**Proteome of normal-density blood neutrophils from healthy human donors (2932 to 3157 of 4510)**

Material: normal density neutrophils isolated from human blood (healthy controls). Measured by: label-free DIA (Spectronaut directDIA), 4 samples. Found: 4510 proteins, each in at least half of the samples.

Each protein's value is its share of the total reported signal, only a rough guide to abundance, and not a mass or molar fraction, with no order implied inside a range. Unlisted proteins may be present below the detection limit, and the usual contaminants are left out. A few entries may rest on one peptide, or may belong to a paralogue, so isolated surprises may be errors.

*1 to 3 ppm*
gene	accession	protein
ABHD17B	Q5VST6	Alpha/beta hydrolase domain-containing protein 17B
ACSL5	Q9ULC5	Long-chain-fatty-acid--CoA ligase 5
ADSS1	Q8N142	Adenylosuccinate synthetase isozyme 1
AGO4	Q9HCK5	Protein argonaute-4
ANXA10	Q9UJ72	Annexin A10
AOAH	P28039	Acyloxyacyl hydrolase
APOL2	Q9BQE5	Apolipoprotein L2
APP	P05067	Amyloid-beta precursor protein
AQP9	O43315	Aquaporin-9
AREL1	O15033	Apoptosis-resistant E3 ubiquitin protein ligase 1
ASMTL	O95671	Probable bifunctional dTTP/UTP pyrophosphatase/methyltransferase protein
ASPH	Q12797	Aspartyl/asparaginyl beta-hydroxylase
ATG4B	Q9Y4P1	Cysteine protease ATG4B
ATXN3	P54252	Ataxin-3
AUP1	Q9Y679	Lipid droplet-regulating VLDL assembly factor AUP1
BLK	P51451	Tyrosine-protein kinase Blk
BRD3	Q15059	Bromodomain-containing protein 3
CAPN7	Q9Y6W3	Calpain-7
CAPRIN1	Q14444	Caprin-1
CARS2	Q9HA77	Probable cysteine--tRNA ligase, mitochondrial
CCDC47	Q96A33	PAT complex subunit CCDC47
CCNDBP1	O95273	Cyclin-D1-binding protein 1
CCNY	Q8ND76	Cyclin-Y
CDK1	P06493	Cyclin-dependent kinase 1
CEACAM4	O75871	Cell adhesion molecule CEACAM4
CENPC	Q03188	Centromere protein C
CEPT1	Q9Y6K0	Choline/ethanolaminephosphotransferase 1
CIAO2A	Q9H5X1	Cytosolic iron-sulfur assembly component 2A
CIAPIN1	Q6FI81	Anamorsin
CLASP1	Q7Z460	CLIP-associating protein 1
CMPK2	Q5EBM0	UMP-CMP kinase 2, mitochondrial
COMMD1	Q8N668	COMM domain-containing protein 1
COMMD10	Q9Y6G5	COMM domain-containing protein 10
COPS8	Q99627	COP9 signalosome complex subunit 8
COX7A2	P14406	Cytochrome c oxidase subunit 7A2, mitochondrial
CREBBP	Q92793	CREB-binding protein
CSDE1	O75534	Cold shock domain-containing protein E1
CSF2RA	P15509	Granulocyte-macrophage colony-stimulating factor receptor subunit alpha
CSTF1	Q05048	Cleavage stimulation factor subunit 1
CWC15	Q9P013	Spliceosome-associated protein CWC15 homolog
CXCL2	P19875	C-X-C motif chemokine 2
CYP4F8	P98187	Cytochrome P450 4F8
CYRIA	Q9H0Q0	CYFIP-related Rac1 interactor A
DCTN6	O00399	Dynactin subunit 6
DDI2	Q5TDH0	Protein DDI1 homolog 2
DDX21	Q9NR30	Nucleolar RNA helicase 2
DGAT1	O75907	Diacylglycerol O-acyltransferase 1
DHRS4	Q9BTZ2	Dehydrogenase/reductase SDR family member 4
DNPEP	Q9ULA0	Aspartyl aminopeptidase
DRG2	P55039	Developmentally-regulated GTP-binding protein 2
DYNLL2	Q96FJ2	Dynein light chain 2, cytoplasmic
DYNLRB1	Q9NP97	Dynein light chain roadblock-type 1
EFR3A	Q14156	Protein EFR3 homolog A
EGLN1	Q9GZT9	Egl nine homolog 1
EIF4G3	O43432	Eukaryotic translation initiation factor 4 gamma 3
EIF5B	O60841	Eukaryotic translation initiation factor 5B
EPN1	Q9Y6I3	Epsin-1
FBXO6	Q9NRD1	F-box only protein 6
FIP1L1	Q6UN15	Pre-mRNA 3'-end-processing factor FIP1
GAS7	O60861	Growth arrest-specific protein 7
GC	P02774	Vitamin D-binding protein
GGA1	Q9UJY5	ADP-ribosylation factor-binding protein GGA1
GNPAT	O15228	Dihydroxyacetone phosphate acyltransferase
GOLPH3	Q9H4A6	Golgi phosphoprotein 3
GOLT1B	Q9Y3E0	Vesicle transport protein GOT1B
GRAMD1A	Q96CP6	Protein Aster-A
GRPEL1	Q9HAV7	GrpE protein homolog 1, mitochondrial
HDHD5	Q9BXW7	Haloacid dehalogenase-like hydrolase domain-containing 5
HIBADH	P31937	3-hydroxyisobutyrate dehydrogenase, mitochondrial
HIKESHI	Q53FT3	Protein Hikeshi
HLA-F	P30511	HLA class I histocompatibility antigen, alpha chain F
HMGN5	P82970	High mobility group nucleosome-binding domain-containing protein 5
HPGD	P15428	15-hydroxyprostaglandin dehydrogenase [NAD(+)]
HTRA2	O43464	Serine protease HTRA2, mitochondrial
ICAM1	P05362	Intercellular adhesion molecule 1
IGFBP7	Q16270	Insulin-like growth factor-binding protein 7
INPP4A	Q96PE3	Inositol polyphosphate-4-phosphatase type I A
IQSEC1	Q6DN90	IQ motif and SEC7 domain-containing protein 1
KCNA10	Q16322	Potassium voltage-gated channel subfamily A member 10
KIF2A	O00139	Kinesin-like protein KIF2A
KPNA3	O00505	Importin subunit alpha-4
LAT2	Q9GZY6	Linker for activation of T-cells family member 2
LETM1	O95202	Mitochondrial proton/calcium exchanger protein
LRRC14	Q15048	Leucine-rich repeat-containing protein 14
LSM14A	Q8ND56	Protein LSM14 homolog A
LTC4S	Q16873	Leukotriene C4 synthase
LUC7L3	O95232	Luc7-like protein 3
MAN2B2	Q9Y2E5	Epididymis-specific alpha-mannosidase
MAPK13	O15264	Mitogen-activated protein kinase 13
MBD1	Q9UIS9	Methyl-CpG-binding domain protein 1
MELK	Q14680	Maternal embryonic leucine zipper kinase
METAP1	P53582	Methionine aminopeptidase 1
MFSD1	Q9H3U5	Lysosomal dipeptide transporter MFSD1
MON2	Q7Z3U7	Protein MON2 homolog
MSL1	Q68DK7	Male-specific lethal 1 homolog
MTREX	P42285	Exosome RNA helicase MTR4
MXD1	Q05195	Max dimerization protein 1
MYH1/MYH8/MYH4	P12882	Myosin-1
NCBP3	Q53F19	Nuclear cap-binding protein subunit 3
NDUFA11	Q86Y39	NADH dehydrogenase [ubiquinone] 1 alpha subcomplex subunit 11
NDUFA6	P56556	NADH dehydrogenase [ubiquinone] 1 alpha subcomplex subunit 6
NDUFS6	O75380	NADH dehydrogenase [ubiquinone] iron-sulfur protein 6, mitochondrial
NDUFV2	P19404	NADH dehydrogenase [ubiquinone] flavoprotein 2, mitochondrial
NECAP1	Q8NC96	Adaptin ear-binding coat-associated protein 1
NELFA	Q9H3P2	Negative elongation factor A
NELFB	Q8WX92	Negative elongation factor B
NOP10	Q9NPE3	H/ACA ribonucleoprotein complex subunit 3
NSDHL	Q15738	Sterol-4-alpha-carboxylate 3-dehydrogenase, decarboxylating
NTPCR	Q9BSD7	Cancer-related nucleoside-triphosphatase
NUBP1	P53384	Cytosolic Fe-S cluster assembly factor NUBP1
NUDT16L1	Q9BRJ7	Tudor-interacting repair regulator protein
NUDT18	Q6ZVK8	8-oxo-dGDP phosphatase NUDT18
NUDT19	A8MXV4	Acyl-coenzyme A diphosphatase NUDT19
NUP188	Q5SRE5	Nucleoporin NUP188
NUP58	Q9BVL2	Nucleoporin p58/p45
OGT	O15294	UDP-N-acetylglucosamine--peptide N-acetylglucosaminyltransferase 110 kDa subunit
ORMDL1	Q9P0S3	ORM1-like protein 1
PABPC1L	Q4VXU2	Polyadenylate-binding protein 1-like
PABPC1L2A	Q5JQF8	Polyadenylate-binding protein 1-like 2
PANK4	Q9NVE7	4'-phosphopantetheine phosphatase
PAPSS2	O95340	Bifunctional 3'-phosphoadenosine 5'-phosphosulfate synthase 2
PCBD2	Q9H0N5	Pterin-4-alpha-carbinolamine dehydratase 2
PCYT2	Q99447	Ethanolamine-phosphate cytidylyltransferase
PELO	Q9BRX2	Protein pelota homolog
PFDN4	Q9NQP4	Prefoldin subunit 4
PGM3	O95394	Phosphoacetylglucosamine mutase
PHF1	O43189	PHD finger protein 1
PKP1	Q13835	Plakophilin-1
PLAU	P00749	Urokinase-type plasminogen activator
PLBD2	Q8NHP8	Putative phospholipase B-like 2
PLCD1	P51178	1-phosphatidylinositol 4,5-bisphosphate phosphodiesterase delta-1
PNPLA6	Q8IY17	Patatin-like phospholipase domain-containing protein 6
PNPO	Q9NVS9	Pyridoxine-5'-phosphate oxidase
POLDIP3	Q9BY77	Polymerase delta-interacting protein 3
POLR2C	P19387	DNA-directed RNA polymerase II subunit RPB3
PPIF	P30405	Peptidyl-prolyl cis-trans isomerase F, mitochondrial
PPP1R9B	Q96SB3	Neurabin-2
PRAF2	O60831	PRA1 family protein 2
PRKAB1	Q9Y478	5'-AMP-activated protein kinase subunit beta-1
PRKRA	O75569	Interferon-inducible double-stranded RNA-dependent protein kinase activator A
PRMT1	Q99873	Protein arginine N-methyltransferase 1
PRP4K	Q13523	Serine/threonine-protein kinase PRP4 homolog
PRPF38A	Q8NAV1	Pre-mRNA-splicing factor 38A
PRPF38B	Q5VTL8	Pre-mRNA-splicing factor 38B
PSAT1	Q9Y617	Phosphoserine aminotransferase
PUS1	Q9Y606	Pseudouridylate synthase 1 homolog
QNG1	Q5T6V5	Queuosine 5'-phosphate N-glycosylase/hydrolase
RAB11A	P62491	Ras-related protein Rab-11A
RAI14	Q9P0K7	Ankycorbin
RASA1	P20936	Ras GTPase-activating protein 1
RBKS	Q9H477	Ribokinase
RBM15	Q96T37	RNA-binding protein 15
RFC5	P40937	Replication factor C subunit 5
RGS18	Q9NS28	Regulator of G-protein signaling 18
RHOT2	Q8IXI1	Mitochondrial Rho GTPase 2
RIPK3	Q9Y572	Receptor-interacting serine/threonine-protein kinase 3
RNASEH2B	Q5TBB1	Ribonuclease H2 subunit B
RNASEL	Q05823	2-5A-dependent ribonuclease
RNF20	Q5VTR2	E3 ubiquitin-protein ligase BRE1A
RPL36A	P83881	Large ribosomal subunit protein eL42
RPLP1	P05386	Large ribosomal subunit protein P1
RPS6KA5	O75582	Ribosomal protein S6 kinase alpha-5
RUSF1	Q96GQ5	RUS family member 1
SCAF4	O95104	SR-related and CTD-associated factor 4
SCARB2	Q14108	Lysosome membrane protein 2
SELENOT	P62341	Thioredoxin reductase-like selenoprotein T
SELPLG	Q14242	P-selectin glycoprotein ligand 1
SERPINB2	P05120	Plasminogen activator inhibitor 2
SGPL1	O95470	Sphingosine-1-phosphate lyase 1
SGSH	P51688	N-sulphoglucosamine sulphohydrolase
SH2D3C	Q8N5H7	SH2 domain-containing protein 3C
SHC1	P29353	SHC-transforming protein 1
SHPK	Q9UHJ6	Sedoheptulokinase
SIRT5	Q9NXA8	NAD-dependent protein deacylase sirtuin-5, mitochondrial
SLC12A9	Q9BXP2	Solute carrier family 12 member 9
SLMAP	Q14BN4	Sarcolemmal membrane-associated protein
SMAP1	Q8IYB5	Stromal membrane-associated protein 1
SMARCB1	Q12824	SWI/SNF-related matrix-associated actin-dependent regulator of chromatin subfamily B member 1
SMARCE1	Q969G3	SWI/SNF-related matrix-associated actin-dependent regulator of chromatin subfamily E member 1
SMNDC1	O75940	Survival of motor neuron-related-splicing factor 30
SNX11	Q9Y5W9	Sorting nexin-11
SORT1	Q99523	Sortilin
SP1	P08047	Transcription factor Sp1
SPAG9	O60271	C-Jun-amino-terminal kinase-interacting protein 4
SPAST	Q9UBP0	Spastin
SPNS3	Q6ZMD2	Protein spinster homolog 3
SRA1	Q9HD15	Steroid receptor RNA activator 1
SRPK2	P78362	SRSF protein kinase 2
STAMBP	O95630	STAM-binding protein
STARD3NL	O95772	STARD3 N-terminal-like protein
STAU1	O95793	Double-stranded RNA-binding protein Staufen homolog 1
STRN3	Q13033	Striatin-3
STX10	O60499	Syntaxin-10
TBC1D10B	Q4KMP7	TBC1 domain family member 10B
TDRD12	Q587J7	Putative ATP-dependent RNA helicase TDRD12
TGFBRAP1	Q8WUH2	Transforming growth factor-beta receptor-associated protein 1
THOC2	Q8NI27	THO complex subunit 2
TMBIM6	P55061	Bax inhibitor 1
TMEM11	P17152	Transmembrane protein 11, mitochondrial
TMEM192	Q8IY95	Transmembrane protein 192
TMEM258	P61165	Dolichyl-diphosphooligosaccharide--protein glycosyltransferase subunit TMEM258
TNFSF14	O43557	Tumor necrosis factor ligand superfamily member 14
TNIP1	Q15025	TNFAIP3-interacting protein 1
TPD52	P55327	Tumor protein D52
TRPM2	O94759	Transient receptor potential cation channel subfamily M member 2
TSTD1	Q8NFU3	Thiosulfate:glutathione sulfurtransferase
TTPAL	Q9BTX7	Alpha-tocopherol transfer protein-like
TUBAL3	A6NHL2	Tubulin alpha chain-like 3
TUBGCP2	Q9BSJ2	Gamma-tubulin complex component 2
TXNRD2	Q9NNW7	Thioredoxin reductase 2, mitochondrial
UBE2H	P62256	Ubiquitin-conjugating enzyme E2 H
UBE2L6	O14933	Ubiquitin/ISG15-conjugating enzyme E2 L6
UBE2R2	Q712K3	Ubiquitin-conjugating enzyme E2 R2
UBXN4	Q92575	UBX domain-containing protein 4
UQCRH	P07919	Cytochrome b-c1 complex subunit 6, mitochondrial
UROD	P06132	Uroporphyrinogen decarboxylase
VAMP2	P63027	Vesicle-associated membrane protein 2
VIPAS39	Q9H9C1	Spermatogenesis-defective protein 39 homolog
VPS53	Q5VIR6	Vacuolar protein sorting-associated protein 53 homolog
VSTM1	Q6UX27	V-set and transmembrane domain-containing protein 1
WAPL	Q7Z5K2	Wings apart-like protein homolog
WDR7	Q9Y4E6	WD repeat-containing protein 7
XRCC4	Q13426	DNA repair protein XRCC4
ZC3H15	Q8WU90	Zinc finger CCCH domain-containing protein 15
ZFPL1	O95159	Zinc finger protein-like 1
ZNF787	Q6DD87	Zinc finger protein 787